# Macaca fascicularis EXOC7 – Exocyst complex component 7

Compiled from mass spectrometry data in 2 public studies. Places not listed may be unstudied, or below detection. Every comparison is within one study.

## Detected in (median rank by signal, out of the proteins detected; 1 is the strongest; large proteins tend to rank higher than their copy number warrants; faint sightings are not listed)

* cerebral cortex | rank 350 of 5300 (1 study)
* spinal cord | rank 420 of 5200 (1 study)

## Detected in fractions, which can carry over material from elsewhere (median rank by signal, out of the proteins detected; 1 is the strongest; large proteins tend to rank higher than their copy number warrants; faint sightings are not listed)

* cerebral cortex, synaptosomes | rank 2300 of 7900 (1 study)